Sus scrofa XP_001929525.3 (mitogen-activated protein kinase 14 isoform X1)

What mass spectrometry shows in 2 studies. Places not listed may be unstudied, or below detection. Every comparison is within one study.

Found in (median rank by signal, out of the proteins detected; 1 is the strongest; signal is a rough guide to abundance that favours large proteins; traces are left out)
  skeletal muscle (upper arm): rank 910 of 1600 (1 study)
  skeletal muscle (thigh): rank 950 of 1700 (1 study)
  heart: rank 1100 of 1700 (1 study)